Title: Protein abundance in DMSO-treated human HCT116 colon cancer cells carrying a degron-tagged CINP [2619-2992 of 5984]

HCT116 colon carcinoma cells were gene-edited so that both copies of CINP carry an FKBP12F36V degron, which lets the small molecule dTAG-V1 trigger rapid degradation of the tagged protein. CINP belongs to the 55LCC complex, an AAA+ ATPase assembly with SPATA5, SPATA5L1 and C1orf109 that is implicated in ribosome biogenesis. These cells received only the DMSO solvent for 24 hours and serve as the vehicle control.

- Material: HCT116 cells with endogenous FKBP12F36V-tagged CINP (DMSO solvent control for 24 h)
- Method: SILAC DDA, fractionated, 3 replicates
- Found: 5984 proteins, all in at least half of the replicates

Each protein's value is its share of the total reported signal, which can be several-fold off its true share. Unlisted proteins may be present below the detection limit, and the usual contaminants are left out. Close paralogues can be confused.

2619. HEBP2, Heme-binding protein 2 | 47 ppm
2620. MFF, Mitochondrial fission factor | 47 ppm
2621. PPP4C, Serine/threonine-protein phosphatase 4 catalytic subunit | 47 ppm
2622. LAMTOR5, Ragulator complex protein LAMTOR5 | 47 ppm
2623. SACM1L, Phosphatidylinositol-3-phosphatase SAC1 | 47 ppm
2624. PAXX, Protein PAXX | 47 ppm
2625. GOLGA4, Golgin subfamily A member 4 | 47 ppm
2626. STRBP, Spermatid perinuclear RNA-binding protein | 47 ppm
2627. HDAC2, Histone deacetylase 2 | 47 ppm
2628. RIN1, Ras and Rab interactor 1 | 47 ppm
2629. PPP3R1, Calcineurin subunit B type 1 | 46 ppm
2630. NDUFS4, NADH dehydrogenase [ubiquinone] iron-sulfur protein 4, mitochondrial | 46 ppm
2631. PDCD4, Programmed cell death protein 4 | 46 ppm
2632. MIX23, Protein MIX23 | 46 ppm
2633. BICD2, Protein bicaudal D homolog 2 | 46 ppm
2634. ZFP91, E3 ubiquitin-protein ligase ZFP91 | 46 ppm
2635. RCOR1, REST corepressor 1 | 46 ppm
2636. LCMT1, Leucine carboxyl methyltransferase 1 | 46 ppm
2637. CUX1, Homeobox protein cut-like | 46 ppm
2638. MTUS1, Microtubule-associated tumor suppressor 1 | 46 ppm
2639. SMYD4, Protein-lysine N-methyltransferase SMYD4 | 46 ppm, found in 2 of 3
2640. TMEM33, Transmembrane protein 33 | 46 ppm
2641. SUMF2, Inactive C-alpha-formylglycine-generating enzyme 2 | 46 ppm
2642. SETD3, Actin-histidine N-methyltransferase | 46 ppm
2643. ATOX1, Copper transport protein ATOX1 | 46 ppm
2644. BCL2L1, Bcl-2-like protein 1 | 46 ppm
2645. KITLG, Kit ligand | 45 ppm
2646. DCP1B, mRNA-decapping enzyme 1B | 45 ppm
2647. CARS | 45 ppm
2648. GSDMD, Gasdermin-D | 45 ppm
2649. ATG4B, Cysteine protease ATG4B | 45 ppm
2650. DEF6, Differentially expressed in FDCP 6 homolog | 45 ppm
2651. TRIM56, E3 ubiquitin-protein ligase TRIM56 | 45 ppm
2652. CD59, CD59 glycoprotein | 45 ppm
2653. SARG, Specifically androgen-regulated gene protein | 45 ppm
2654. XPO7, Exportin-7 | 45 ppm
2655. SEC62, Translocation protein SEC62 | 45 ppm
2656. ZC3H4, Zinc finger CCCH domain-containing protein 4 | 45 ppm
2657. CNOT3, CCR4-NOT transcription complex subunit 3 | 45 ppm
2658. ADO, 2-aminoethanethiol dioxygenase | 45 ppm
2659. DHCR24, Delta(24)-sterol reductase | 45 ppm
2660. HTATIP2, Protein HTATIP2 | 45 ppm
2661. DHX38, Pre-mRNA-splicing factor ATP-dependent RNA helicase PRP16 | 45 ppm
2662. ACY1, Aminoacylase-1 | 45 ppm
2663. SPIN1, Spindlin-1 | 45 ppm, found in 2 of 3
2664. ARPC3, Actin-related protein 2/3 complex subunit 3 | 45 ppm
2665. DNAJB6, DnaJ homolog subfamily B member 6 | 45 ppm
2666. DR1, Protein Dr1 | 45 ppm
2667. SRPK1, SRSF protein kinase 1 | 45 ppm
2668. SLC38A2, Sodium-coupled neutral amino acid symporter 2 | 45 ppm
2669. MRPL24, Large ribosomal subunit protein uL24m | 45 ppm
2670. SLC39A14, Metal cation symporter ZIP14 | 45 ppm
2671. OTUD4, OTU domain-containing protein 4 | 45 ppm
2672. ISCU, Iron-sulfur cluster assembly enzyme ISCU | 45 ppm
2673. POLR2H, DNA-directed RNA polymerases I, II, and III subunit RPABC3 | 45 ppm
2674. ACTR1B, Beta-centractin | 45 ppm
2675. PURA, Transcriptional activator protein Pur-alpha | 45 ppm
2676. ADISSP, Adipose-secreted signaling protein | 45 ppm
2677. ATP5MG, ATP synthase F(0) complex subunit g, mitochondrial | 45 ppm
2678. ATP6V1F, V-type proton ATPase subunit F | 45 ppm
2679. IFIT5, Interferon-induced protein with tetratricopeptide repeats 5 | 44 ppm
2680. UBA5, Ubiquitin-like modifier-activating enzyme 5 | 44 ppm
2681. PHF6, PHD finger protein 6 | 44 ppm
2682. CNPY3, Protein canopy homolog 3 | 44 ppm
2683. STAMBP, STAM-binding protein | 44 ppm
2684. GADD45GIP1, Large ribosomal subunit protein mL64 | 44 ppm
2685. HCCS, Holocytochrome c-type synthase | 44 ppm
2686. MARK2, Serine/threonine-protein kinase MARK2 | 44 ppm
2687. RBM6, RNA-binding protein 6 | 44 ppm
2688. BTF3L4, Transcription factor BTF3 homolog 4 | 44 ppm
2689. PAK4, Serine/threonine-protein kinase PAK 4 | 44 ppm
2690. LZTFL1, Leucine zipper transcription factor-like protein 1 | 44 ppm
2691. CUTC, Copper homeostasis protein cutC homolog | 44 ppm
2692. LSM14A, Protein LSM14 homolog A | 44 ppm
2693. MAP1B, Microtubule-associated protein 1B | 44 ppm
2694. RPUSD2, Pseudouridylate synthase RPUSD2 | 44 ppm
2695. VPS37B, Vacuolar protein sorting-associated protein 37B | 44 ppm
2696. MBNL2, Muscleblind like splicing regulator 2 | 44 ppm
2697. ZFAND2B, AN1-type zinc finger protein 2B | 44 ppm
2698. SHMT1, Serine hydroxymethyltransferase, cytosolic | 44 ppm
2699. TMEM214, Transmembrane protein 214 | 44 ppm
2700. PCID2, PCI domain-containing protein 2 | 44 ppm
2701. NOL11, Nucleolar protein 11 | 44 ppm
2702. DYNC2H1, Cytoplasmic dynein 2 heavy chain 1 | 44 ppm
2703. IVD, Isovaleryl-CoA dehydrogenase, mitochondrial | 44 ppm
2704. BAZ2A, Bromodomain adjacent to zinc finger domain protein 2A | 44 ppm
2705. ACSL4, Long-chain-fatty-acid--CoA ligase 4 | 44 ppm
2706. CTU2, Cytoplasmic tRNA 2-thiolation protein 2 | 44 ppm
2707. GATC, Glutamyl-tRNA(Gln) amidotransferase subunit C, mitochondrial | 44 ppm
2708. ATP6V0D1, V-type proton ATPase subunit d 1 | 43 ppm
2709. BCL2L13, Bcl-2-like protein 13 | 43 ppm
2710. ZNF326, DBIRD complex subunit ZNF326 | 43 ppm
2711. HSD17B11, Estradiol 17-beta-dehydrogenase 11 | 43 ppm
2712. TMUB1, Transmembrane and ubiquitin-like domain-containing protein 1 | 43 ppm, found in 2 of 3
2713. WDR33, pre-mRNA 3' end processing protein WDR33 | 43 ppm
2714. KPNA6, Importin subunit alpha-7 | 43 ppm
2715. GTPBP10, GTP-binding protein 10 | 43 ppm
2716. YRDC, Threonylcarbamoyl-AMP synthase | 43 ppm
2717. SEC24C, Protein transport protein Sec24C | 43 ppm
2718. PRIM1, DNA primase small subunit | 43 ppm
2719. CCDC137, Coiled-coil domain-containing protein 137 | 43 ppm
2720. SPCS1, Signal peptidase complex subunit 1 | 43 ppm
2721. DDRGK1, DDRGK domain-containing protein 1 | 43 ppm
2722. ALG5, Dolichyl-phosphate beta-glucosyltransferase | 43 ppm
2723. BRD4, Bromodomain-containing protein 4 | 43 ppm
2724. GTF3C3, General transcription factor 3C polypeptide 3 | 43 ppm
2725. SNTB2, Beta-2-syntrophin | 43 ppm
2726. DYNLL1, Dynein light chain 1, cytoplasmic | 43 ppm
2727. PYCR3, Pyrroline-5-carboxylate reductase 3 | 43 ppm
2728. HPF1, Histone PARylation factor 1 | 43 ppm
2729. PIH1D1, PIH1 domain-containing protein 1 | 43 ppm
2730. DRAP1, Dr1-associated corepressor | 43 ppm
2731. KATNAL2, Katanin p60 ATPase-containing subunit A-like 2 | 43 ppm
2732. NCBP3, Nuclear cap-binding protein subunit 3 | 43 ppm
2733. NOP9, Nucleolar protein 9 | 43 ppm
2734. NOP53, Ribosome biogenesis protein NOP53 | 43 ppm
2735. TELO2, Telomere length regulation protein TEL2 homolog | 43 ppm
2736. TRIM47, E3 ubiquitin-protein ligase TRIM47 | 43 ppm
2737. TSSC4, U5 small nuclear ribonucleoprotein TSSC4 | 43 ppm
2738. MRPL28, Large ribosomal subunit protein bL28m | 43 ppm
2739. MIA2, Melanoma inhibitory activity protein 2 | 43 ppm
2740. TRIT1, tRNA dimethylallyltransferase | 43 ppm
2741. ZC3H18, Zinc finger CCCH domain-containing protein 18 | 43 ppm
2742. LLGL1, Lethal(2) giant larvae protein homolog 1 | 43 ppm
2743. RAB3GAP2, Rab3 GTPase-activating protein non-catalytic subunit | 43 ppm
2744. POLR2G, DNA-directed RNA polymerase II subunit RPB7 | 42 ppm
2745. EPS15, Epidermal growth factor receptor substrate 15 | 42 ppm
2746. RDH11, Retinol dehydrogenase 11 | 42 ppm
2747. UBLCP1, Ubiquitin-like domain-containing CTD phosphatase 1 | 42 ppm
2748. GOLGA7, Golgin subfamily A member 7 | 42 ppm
2749. INTS4, Integrator complex subunit 4 | 42 ppm
2750. UBE2T, Ubiquitin-conjugating enzyme E2 T | 42 ppm
2751. RING1, E3 ubiquitin-protein ligase RING1 | 42 ppm
2752. PCYOX1, Prenylcysteine oxidase 1 | 42 ppm
2753. RFK, Riboflavin kinase | 42 ppm
2754. PRPF38B, Pre-mRNA-splicing factor 38B | 42 ppm
2755. TRMT10A, tRNA methyltransferase 10 homolog A | 42 ppm
2756. GFM2, Ribosome-releasing factor 2, mitochondrial | 42 ppm
2757. NDUFB6, NADH dehydrogenase [ubiquinone] 1 beta subcomplex subunit 6 | 42 ppm
2758. IMUP, Immortalization up-regulated protein | 42 ppm
2759. TANC1, Protein TANC1 | 42 ppm
2760. IRS1, Insulin receptor substrate 1 | 42 ppm
2761. SLFN5, Schlafen family member 5 | 42 ppm
2762. POLE3, DNA polymerase epsilon subunit 3 | 42 ppm
2763. RNF214, RING finger protein 214 | 42 ppm
2764. ZFAND1, AN1-type zinc finger protein 1 | 42 ppm
2765. PDXP, Chronophin | 42 ppm
2766. ZC2HC1A, Zinc finger C2HC domain-containing protein 1A | 42 ppm
2767. ACTR10, Actin-related protein 10 | 42 ppm
2768. PPT1, Palmitoyl-protein thioesterase 1 | 42 ppm
2769. FAHD2A/FAHD2B, Oxaloacetate tautomerase FAHD2A, mitochondrial | 42 ppm
2770. RPTOR, Regulatory-associated protein of mTOR | 42 ppm
2771. PON2, Serum paraoxonase/arylesterase 2 | 42 ppm
2772. SQLE, Squalene monooxygenase | 42 ppm
2773. ALKBH4, Alpha-ketoglutarate-dependent dioxygenase alkB homolog 4 | 42 ppm, found in 2 of 3
2774. PLAA, Phospholipase A-2-activating protein | 42 ppm
2775. SRGAP2, SLIT-ROBO Rho GTPase-activating protein 2 | 42 ppm
2776. RLIG1, RNA ligase 1 | 42 ppm
2777. RPL36AL, Ribosomal protein eL42-like | 42 ppm
2778. CMAS, N-acylneuraminate cytidylyltransferase | 42 ppm
2779. CRLF3, Cytokine receptor-like factor 3 | 42 ppm
2780. RBM27, RNA-binding protein 27 | 42 ppm
2781. CTU1, Cytoplasmic tRNA 2-thiolation protein 1 | 42 ppm
2782. MVB12A, Multivesicular body subunit 12A | 41 ppm
2783. RAB4A, Ras-related protein Rab-4A | 41 ppm
2784. TIGAR, Fructose-2,6-bisphosphatase TIGAR | 41 ppm
2785. MAP2, Microtubule-associated protein 2 | 41 ppm
2786. RPL26L1, Ribosomal protein uL24-like | 41 ppm
2787. NT5C3A, Cytosolic 5'-nucleotidase 3A | 41 ppm
2788. RRAS2, Ras-related protein R-Ras2 | 41 ppm
2789. FYCO1, FYVE and coiled-coil domain-containing protein 1 | 41 ppm, found in 2 of 3
2790. MAN2B1, Lysosomal alpha-mannosidase | 41 ppm
2791. FANCI, Fanconi anemia group I protein | 41 ppm
2792. RMDN3, Regulator of microtubule dynamics protein 3 | 41 ppm
2793. TSPO, Translocator protein | 41 ppm
2794. GABARAPL2, Gamma-aminobutyric acid receptor-associated protein-like 2 | 41 ppm
2795. LYRM7, Complex III assembly factor LYRM7 | 41 ppm
2796. USP36, Ubiquitin carboxyl-terminal hydrolase 36 | 41 ppm
2797. CARMIL1, F-actin-uncapping protein LRRC16A | 41 ppm
2798. DPF2, Zinc finger protein ubi-d4 | 41 ppm
2799. PWP1, Periodic tryptophan protein 1 homolog | 41 ppm
2800. MAFG, Transcription factor MafG | 41 ppm
2801. SRSF4, Serine/arginine-rich splicing factor 4 | 41 ppm
2802. EXOSC8, Exosome complex component RRP43 | 41 ppm
2803. GNAS, Guanine nucleotide-binding protein G(s) subunit alpha isoforms XLas | 41 ppm
2804. ERMP1, Endoplasmic reticulum metallopeptidase 1 | 41 ppm
2805. COA3, Cytochrome c oxidase assembly factor 3 homolog, mitochondrial | 41 ppm
2806. TPBG, Trophoblast glycoprotein | 41 ppm
2807. GLA, Alpha-galactosidase A | 41 ppm
2808. RANBP9, Ran-binding protein 9 | 41 ppm
2809. TOMM20, Mitochondrial import receptor subunit TOM20 homolog | 40 ppm
2810. PSMG2, Proteasome assembly chaperone 2 | 40 ppm
2811. IER3IP1, Immediate early response 3-interacting protein 1 | 40 ppm
2812. TOR1AIP2, Torsin-1A-interacting protein 2 | 40 ppm
2813. STAT3, Signal transducer and activator of transcription 3 | 40 ppm, found in 2 of 3
2814. MRPS21, Small ribosomal subunit protein bS21m | 40 ppm
2815. NUP37, Nucleoporin Nup37 | 40 ppm
2816. OXA1L, Mitochondrial inner membrane protein OXA1L | 40 ppm
2817. SEC63, Translocation protein SEC63 homolog | 40 ppm
2818. UTP23, rRNA-processing protein UTP23 homolog | 40 ppm
2819. TOX4, TOX high mobility group box family member 4 | 40 ppm
2820. RPS19BP1, Active regulator of SIRT1 | 40 ppm
2821. ARGLU1, Arginine and glutamate-rich protein 1 | 40 ppm
2822. DHFR, Dihydrofolate reductase | 40 ppm
2823. NDUFB1, NADH dehydrogenase [ubiquinone] 1 beta subcomplex subunit 1 | 40 ppm
2824. ARPC4, Actin-related protein 2/3 complex subunit 4 | 40 ppm
2825. NOL3, Nucleolar protein 3 | 40 ppm
2826. NDUFAF4, NADH dehydrogenase [ubiquinone] 1 alpha subcomplex assembly factor 4 | 40 ppm
2827. CAMSAP3, Calmodulin-regulated spectrin-associated protein 3 | 40 ppm
2828. CTNNA2, Catenin alpha-2 | 40 ppm
2829. TXN2, Thioredoxin, mitochondrial | 40 ppm
2830. TPMT, Thiopurine S-methyltransferase | 40 ppm
2831. GEMIN4, Gem-associated protein 4 | 40 ppm
2832. C9orf78, Splicing factor C9orf78 | 39 ppm
2833. CAAP1, Caspase activity and apoptosis inhibitor 1 | 39 ppm
2834. CRNKL1, Crooked neck-like protein 1 | 39 ppm
2835. ARHGEF16, Rho guanine nucleotide exchange factor 16 | 39 ppm
2836. GOLM1, Golgi membrane protein 1 | 39 ppm
2837. OTUD6B, Deubiquitinase OTUD6B | 39 ppm
2838. PRCP, Lysosomal Pro-X carboxypeptidase | 39 ppm
2839. SURF2, Surfeit locus protein 2 | 39 ppm
2840. GTF3C1, General transcription factor 3C polypeptide 1 | 39 ppm
2841. COX7C, Cytochrome c oxidase subunit 7C, mitochondrial | 39 ppm
2842. CELF1, CUGBP Elav-like family member 1 | 39 ppm
2843. OXSM, 3-oxoacyl-[acyl-carrier-protein] synthase, mitochondrial | 39 ppm
2844. HMGA2, High mobility group protein HMGI-C | 39 ppm
2845. GSK3A, Glycogen synthase kinase-3 alpha | 39 ppm
2846. PRPSAP1, Phosphoribosyl pyrophosphate synthase-associated protein 1 | 39 ppm
2847. GHITM, Growth hormone-inducible transmembrane protein | 39 ppm
2848. ACAD8, Isobutyryl-CoA dehydrogenase, mitochondrial | 39 ppm
2849. NADK2, NAD kinase 2, mitochondrial | 39 ppm
2850. RAC2, Ras-related C3 botulinum toxin substrate 2 | 39 ppm
2851. MRPS15, Small ribosomal subunit protein uS15m | 39 ppm
2852. CREBBP, CREB-binding protein | 39 ppm
2853. ALG1, Chitobiosyldiphosphodolichol beta-mannosyltransferase | 39 ppm
2854. SYNJ2BP-COX16, Cytochrome c oxidase assembly protein COX16 homolog, mitochondrial | 39 ppm
2855. SSU72, RNA polymerase II subunit A C-terminal domain phosphatase SSU72 | 39 ppm
2856. FHIT, Bis(5'-adenosyl)-triphosphatase | 39 ppm
2857. WTAP, Pre-mRNA-splicing regulator WTAP | 39 ppm
2858. PDPR, Pyruvate dehydrogenase phosphatase regulatory subunit, mitochondrial | 39 ppm
2859. ALKBH5, RNA demethylase ALKBH5 | 39 ppm
2860. MNAT1, CDK-activating kinase assembly factor MAT1 | 39 ppm
2861. ARHGEF10, Rho guanine nucleotide exchange factor 10 | 39 ppm
2862. REXO4, RNA exonuclease 4 | 39 ppm
2863. CBFB, Core-binding factor subunit beta | 39 ppm
2864. CD33, Myeloid cell surface antigen CD33 | 38 ppm
2865. CDIPT, CDP-diacylglycerol--inositol 3-phosphatidyltransferase | 38 ppm
2866. DIMT1, Dimethyladenosine transferase | 38 ppm
2867. SYNGR2, Synaptogyrin-2 | 38 ppm
2868. TIMM8B, Mitochondrial import inner membrane translocase subunit Tim8 B | 38 ppm
2869. UBXN4, UBX domain-containing protein 4 | 38 ppm
2870. SLC27A2, Long-chain fatty acid transport protein 2 | 38 ppm
2871. DHX8, ATP-dependent RNA helicase DHX8 | 38 ppm
2872. MCTS1/MCTS2, Malignant T-cell-amplified sequence 1 | 38 ppm
2873. POLR3B, DNA-directed RNA polymerase III subunit RPC2 | 38 ppm
2874. PPIL3, Peptidyl-prolyl cis-trans isomerase-like 3 | 38 ppm
2875. SRGAP1, SLIT-ROBO Rho GTPase-activating protein 1 | 38 ppm
2876. PNPLA6, Patatin-like phospholipase domain-containing protein 6 | 38 ppm
2877. BRI3BP, BRI3-binding protein | 38 ppm
2878. HARS2, Histidine--tRNA ligase, mitochondrial | 38 ppm
2879. EIF6, Eukaryotic translation initiation factor 6 | 38 ppm
2880. TMEM256, Transmembrane protein 256 | 38 ppm
2881. ELMOD2, ELMO domain-containing protein 2 | 38 ppm
2882. ADAM10, Disintegrin and metalloproteinase domain-containing protein 10 | 38 ppm
2883. FAR1, Fatty acyl-CoA reductase 1 | 38 ppm
2884. SPOUT1, 28S rRNA (uridine-N(3))-methyltransferase | 38 ppm
2885. SYNE2, Nesprin-2 | 38 ppm
2886. PHC2, Polyhomeotic-like protein 2 | 38 ppm
2887. NUP43, Nucleoporin Nup43 | 38 ppm
2888. ZNF593, Zinc finger protein 593 | 38 ppm
2889. CPSF4, Cleavage and polyadenylation specificity factor subunit 4 | 38 ppm
2890. RAD50, DNA repair protein RAD50 | 38 ppm
2891. CAMK2G, calcium/calmodulin-dependent protein kinase | 38 ppm
2892. LCLAT1, Lysocardiolipin acyltransferase 1 | 38 ppm
2893. TSC22D2, TSC22 domain family protein 2 | 38 ppm
2894. MRPL53, Large ribosomal subunit protein mL53 | 38 ppm
2895. SLMAP, Sarcolemmal membrane-associated protein | 37 ppm
2896. RBM33, RNA-binding protein 33 | 37 ppm
2897. RBBP5, Retinoblastoma-binding protein 5 | 37 ppm
2898. SEC11A, Signal peptidase complex catalytic subunit SEC11A | 37 ppm
2899. ENY2, Transcription and mRNA export factor ENY2 | 37 ppm
2900. GATB, Glutamyl-tRNA(Gln) amidotransferase subunit B, mitochondrial | 37 ppm
2901. NUBP1, Cytosolic Fe-S cluster assembly factor NUBP1 | 37 ppm
2902. EFL1, Elongation factor-like GTPase 1 | 37 ppm
2903. ERCC2, General transcription and DNA repair factor IIH helicase subunit XPD | 37 ppm
2904. PDLIM3, PDZ and LIM domain protein 3 | 37 ppm
2905. STAG2, Cohesin subunit SA-2 | 37 ppm
2906. SCO2, Protein SCO2 homolog, mitochondrial | 37 ppm
2907. HEATR5B, HEAT repeat-containing protein 5B | 37 ppm
2908. RHEB, GTP-binding protein Rheb | 37 ppm
2909. COPS7B, COP9 signalosome complex subunit 7b | 37 ppm
2910. AP1S1, AP-1 complex subunit sigma-1A | 37 ppm
2911. SLC1A3, Excitatory amino acid transporter 1 | 37 ppm
2912. GTF2E2, Transcription initiation factor IIE subunit beta | 37 ppm
2913. PKN2, Serine/threonine-protein kinase N2 | 37 ppm
2914. PEA15, Astrocytic phosphoprotein PEA-15 | 37 ppm
2915. RIF1, Telomere-associated protein RIF1 | 37 ppm
2916. RNGTT, mRNA-capping enzyme | 37 ppm
2917. BUD23, 18S rRNA (guanine-N(7))-methyltransferase | 37 ppm
2918. COQ7, NADPH-dependent 3-demethoxyubiquinone 3-hydroxylase, mitochondrial | 37 ppm
2919. NUDT4, Diphosphoinositol polyphosphate phosphohydrolase 2 | 37 ppm
2920. TACC1, Transforming acidic coiled-coil-containing protein 1 | 37 ppm
2921. ZC3H13, Zinc finger CCCH domain-containing protein 13 | 36 ppm
2922. RTN3, Reticulon-3 | 36 ppm
2923. KIF23, Kinesin-like protein KIF23 | 36 ppm
2924. NUSAP1, Nucleolar and spindle-associated protein 1 | 36 ppm
2925. NDC1, Nucleoporin NDC1 | 36 ppm
2926. NEK9, Serine/threonine-protein kinase Nek9 | 36 ppm
2927. DCTN6, Dynactin subunit 6 | 36 ppm
2928. COQ3, Ubiquinone biosynthesis O-methyltransferase, mitochondrial | 36 ppm
2929. ARL2, ADP-ribosylation factor-like protein 2 | 36 ppm
2930. MAGED2, Melanoma-associated antigen D2 | 36 ppm
2931. ANLN, Anillin | 36 ppm
2932. FUCA1, Tissue alpha-L-fucosidase | 36 ppm
2933. BOD1L1, Biorientation of chromosomes in cell division protein 1-like 1 | 36 ppm, found in 2 of 3
2934. MRPS30, Large ribosomal subunit protein mL65 | 36 ppm
2935. NOA1, Nitric oxide-associated protein 1 | 36 ppm
2936. PRCC, Proline-rich protein PRCC | 36 ppm
2937. AKAP8, A-kinase anchor protein 8 | 36 ppm
2938. SPAG9, C-Jun-amino-terminal kinase-interacting protein 4 | 36 ppm
2939. ABT1, Activator of basal transcription 1 | 36 ppm
2940. NAPA, Alpha-soluble NSF attachment protein | 36 ppm
2941. TRMT2A, tRNA (uracil-5-)-methyltransferase homolog A | 36 ppm
2942. ACYP1, Acylphosphatase-1 | 36 ppm
2943. EHBP1L1, EH domain-binding protein 1-like protein 1 | 36 ppm
2944. GGCT, Gamma-glutamylcyclotransferase | 36 ppm
2945. MRPL58, Large ribosomal subunit protein mL62 | 36 ppm
2946. AKAP9, A-kinase anchor protein 9 | 36 ppm
2947. UAP1, UDP-N-acetylhexosamine pyrophosphorylase | 36 ppm
2948. DPEP1, Dipeptidase 1 | 36 ppm
2949. UPF2, Regulator of nonsense transcripts 2 | 36 ppm
2950. PTGR1, Prostaglandin reductase 1 | 36 ppm
2951. THOC6, THO complex subunit 6 | 36 ppm
2952. NCAPG2, Condensin-2 complex subunit G2 | 36 ppm
2953. TM9SF4, Transmembrane 9 superfamily member 4 | 35 ppm
2954. OCIAD2, OCIA domain-containing protein 2 | 35 ppm
2955. CDC27, Cell division cycle protein 27 homolog | 35 ppm
2956. SFXN4, Sideroflexin-4 | 35 ppm
2957. PRRC1, Protein PRRC1 | 35 ppm
2958. CLU, Clusterin | 35 ppm
2959. THOC7, THO complex subunit 7 | 35 ppm
2960. SPG7, Mitochondrial inner membrane m-AAA protease component paraplegin | 35 ppm
2961. COQ8A, Atypical kinase COQ8A, mitochondrial | 35 ppm
2962. ZBTB10, Zinc finger and BTB domain-containing protein 10 | 35 ppm
2963. RPL37A, Large ribosomal subunit protein eL43 | 35 ppm
2964. STK10, Serine/threonine-protein kinase 10 | 35 ppm
2965. CLIP2, CAP-Gly domain-containing linker protein 2 | 35 ppm
2966. LANCL1, Glutathione S-transferase LANCL1 | 35 ppm
2967. CSK, Tyrosine-protein kinase CSK | 35 ppm
2968. SLC30A7, Zinc transporter 7 | 35 ppm
2969. POLA1, DNA polymerase alpha catalytic subunit | 35 ppm
2970. ANKRD17, Ankyrin repeat domain-containing protein 17 | 35 ppm
2971. PRORP, Mitochondrial ribonuclease P catalytic subunit | 35 ppm
2972. KNOP1, Lysine-rich nucleolar protein 1 | 35 ppm
2973. LIMS1/LIMS2, LIM and senescent cell antigen-like-containing domain protein 1 | 35 ppm
2974. ERAL1, GTPase Era, mitochondrial | 35 ppm
2975. NSMCE1, Non-structural maintenance of chromosomes element 1 homolog | 35 ppm
2976. INTS13, Integrator complex subunit 13 | 35 ppm
2977. MRPL55, Large ribosomal subunit protein mL55 | 35 ppm
2978. CEP170, Centrosomal protein of 170 kDa | 35 ppm
2979. ALDH6A1, Methylmalonate-semialdehyde/malonate-semialdehyde dehydrogenase [acylating], mitochondrial | 34 ppm
2980. PSME3IP1, PSME3-interacting protein | 34 ppm
2981. METTL13, eEF1A lysine and N-terminal methyltransferase | 34 ppm
2982. MRPL42, Large ribosomal subunit protein mL42 | 34 ppm
2983. PKN1, Serine/threonine-protein kinase N1 | 34 ppm
2984. ANAPC7, Anaphase-promoting complex subunit 7 | 34 ppm
2985. COG4, Conserved oligomeric Golgi complex subunit 4 | 34 ppm
2986. TYMS, Thymidylate synthase | 34 ppm
2987. BRK1, Protein BRICK1 | 34 ppm
2988. TMEM11, Transmembrane protein 11, mitochondrial | 34 ppm
2989. RAB9A, Ras-related protein Rab-9A | 34 ppm
2990. MT2A, Metallothionein-2 | 34 ppm
2991. DCTN4, Dynactin subunit 4 | 34 ppm
2992. DCUN1D5, DCN1-like protein 5 | 34 ppm